# Transcription factor SOX-4 (SOX4), Homo sapiens

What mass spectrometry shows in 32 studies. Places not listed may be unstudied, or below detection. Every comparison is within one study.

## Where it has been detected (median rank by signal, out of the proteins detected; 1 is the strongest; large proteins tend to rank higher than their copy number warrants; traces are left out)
• skeletal muscle: #1900 of 5100 (1 study)
• double-positive cells: #3200 of 5800 (1 study)
• neurons: #3300 of 5800 (1 study)
• renal proximal tubular epithelial cells: #3700 of 6400 (1 study)
• renal proximal tubular epithelial cells (Homo sapiens with BK polyomavirus): #4000 of 6400 (1 study)
• medulloblastoma: #4700 of 8200 (1 study)
• medulloblastoma tumor: #4800 of 8300 (1 study)
• induced pluripotent stem cells: #4500 of 7100 (1 study)
• Jurkat cells: #4700 of 7600 (4 studies, 1100 to 5100)
• iPSC-derived dopaminergic neurons: #5200 of 8800 (1 study)
• embryoid bodies: #5400 of 9500 (1 study)
• D283 Med cells: #5400 of 9600 (1 study)
• foreskin fibroblasts: #5500 of 8800 (1 study)
• MEL202 R625G-DEG cells: #5400 of 7900 (1 study)
• embryonic stem cells: #5900 of 8900 (1 study)
• iPSC-derived cardiomyocytes: #7600 of 11000 (1 study)

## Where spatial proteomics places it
• cytosol (UniProt gives nucleus): NCI-H2009 cells
• nucleus: NCI-H727 cells

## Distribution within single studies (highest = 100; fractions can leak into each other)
• MCF7 cells 100, HCC1954 cells 89, LCC2 cells 72, HCC1187 cells 63, down to SK-BR-3 cells 23
• MCF7 cells 100, SUM149PT cells 93, CAL-51 cells 87, MDA-MB-157 cells 46, down to BT-20 cells 23
• MOLT-14 cells 100, KARPAS-45 cells 95, COG-LL-317 cells 94, MOLT-4 cells 93, down to TALL-104 cells 22

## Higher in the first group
• embryoid bodies differentiated from human H9 embryonic stem cells vs human H9 embryonic stem cells | embryoid body differentiation vs undifferentiated stem cells | 1.3× (n=3)
• human HEK293T cells | MG132 vs DMSO in complete medium | 2.9× (n=4)
• human HEK293T cells | MG132 vs DMSO in cysteine-free medium | 4.4× (n=4)
• human IMR90 lung fibroblasts | 8 uM Bortezomib (4 h) vs untreated, senescent cells | quantified only in Senescent + Bortezomib (n=4)
• H9 human embryonic stem cells differentiating into induced neurons by NGN2 induction | day 10 vs day 0 of neuronal differentiation | 1.4× (n=2)
• H9 human embryonic stem cells differentiating into induced neurons by NGN2 induction | day 12 vs day 0 of neuronal differentiation | 1.5× (n=2)
• human Jurkat T cells | activation for 18 h vs unstimulated | 1.6× (n=3)
• human KASUMI-10 acute lymphoblastic leukemia cells | triciribine (6 h) vs DMSO (6 h) | 1.4× (n=4)
• immortalized human KM155C25 skeletal muscle satellite cells | differentiation day 1 (24 h) vs proliferating myoblasts (day -1) | 5.7× (n=3)
• immortalized human KM155C25 skeletal muscle satellite cells | differentiation day 2 (48 h) vs proliferating myoblasts (day -1) | 2.3× (n=3)
• immortalized human KM155C25 skeletal muscle satellite cells | differentiation day 3 (72 h) vs proliferating myoblasts (day -1) | 1.3× (n=3)
• hSYN1::dTomato-positive cells FACS-sorted from telencephalic organoids grown from human H9 dual reporter stem cells | day 120 vs day 40 in hSYN1::dTomato+ neurons | 1.3× (n=3)
• human P12-ICHIKAWA T-cell acute lymphoblastic leukemia cells | triciribine (24 h) vs DMSO (24 h) | 1.4× (n=4)
• pancreatic cells differentiated in vitro from human embryonic stem cell line HUES8 | day 59 duct-like organoids vs day 13 pancreatic progenitors | 1.3× (n=3)
• intact dorsal forebrain-enriched telencephalic organoids grown from human H9 embryonic stem cells | day 60 vs day 40 | 1.4× (n=3)
• primary human umbilical vein endothelial cells (HUVEC) | 1 mM glyoxal (48 h) vs untreated | 2.3× (n=4)
• human VCaP prostate cancer cells after 2 days in hormone-deprived medium | 1 nM R1881 for 28 h vs DMSO | 2.3× (n=3)

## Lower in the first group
• cultured human cells | covalent PIN1 inhibitor CL41 vs DMSO | 3.9× (n=2)
• cultured human cells | covalent PIN1 inhibitor CL71 vs DMSO | 2.9× (n=2)
• cultured human cells | covalent PIN1 inhibitor CL74 vs DMSO | 1.7× (n=2)
• human HT29 colorectal cancer cells | PHD2 and GSTP1 double knockout vs control | 3.2× (n=3)
• human IMR90 lung fibroblasts | replicative senescence vs proliferative, both treated with 8 uM Bortezomib for 4 h | 1.6× (n=4)
• H9 human embryonic stem cells differentiating into induced neurons by NGN2 induction | day 1 vs day 0 of neuronal differentiation | 1.4× (n=2)
• H9 human embryonic stem cells differentiating into induced neurons by NGN2 induction | day 2 vs day 0 of neuronal differentiation | 1.5× (n=2)
• human H9 embryonic stem cell-derived induced neurons at day 20 of differentiation | ATG12 knockout vs wild type | 1.4× (n=4)
• human PANC-1 pancreatic carcinoma cells | vvDD-IL15 vaccinia virus infection vs mock | 1.4× (n=4)
• human PANC-1 pancreatic carcinoma cells | vvDD-IL2 vaccinia virus infection vs mock | 1.4× (n=4)

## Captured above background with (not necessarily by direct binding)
• anti-SOX11 or IgG co-immunoprecipitations from formaldehyde-crosslinked human JeKo-1 mantle cell lymphoma cells | SOX11 antibody pull-down vs IgG control | quantified only in JeKo-1 SOX11 IP (n=3)

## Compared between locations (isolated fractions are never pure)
• Homo sapiens | hSYN1::dTomato+ neurons vs SOX2::EGFP+ progenitors at day 90 | 1.3× lower (n=3)
• Homo sapiens | hSYN1::dTomato+ neurons vs SOX2::EGFP+ progenitors at day 120 | 1.4× lower (n=3)

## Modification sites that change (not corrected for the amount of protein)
• K154 acetylation (Q06945): human HAP1 cells | MS-275 (3 µM, 24 h) vs untreated | 1.3× lower (n=3)
• K154 acetylation (Q06945): human HAP1 cells | HDAC3 knockout with catalytically inactive HDAC3 vs wild type | 1.7× lower (n=3)
• S348 phosphorylation (Q06945): human Jurkat T cells | activation for 18 h vs unstimulated | 6× higher (n=3)
• S348 phosphorylation (Q06945): human pluripotent stem cells differentiating into cerebral organoids | 8 days vs 0 min of differentiation | 1.5× higher (n=4)
• S354 phosphorylation (Q06945): human cardiac myocytes (HCM) in culture | 10% serum (10 min) vs untreated | 3× lower (n=4)
• S354 phosphorylation (Q06945): human pluripotent stem cells differentiating into cerebral organoids | 8 days vs 0 min of differentiation | 2.4× higher (n=4)